Title: Os08g0474700 (Protein transport protein SEC23) in Oryza sativa

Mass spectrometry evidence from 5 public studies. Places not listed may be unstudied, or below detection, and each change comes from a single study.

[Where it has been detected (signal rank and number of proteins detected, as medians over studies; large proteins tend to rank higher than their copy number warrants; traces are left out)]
• seedling | no. 1600 of 4200 (1 study)
• shoot | no. 1800 of 4300 (1 study)
• shoot (Oryza sativa with Rhizoctonia solani) | no. 1900 of 4300 (1 study)
• seed | no. 2700 of 6000 (1 study)
• leaf | no. 3100 of 7500 (3 studies, 2100 to 3200)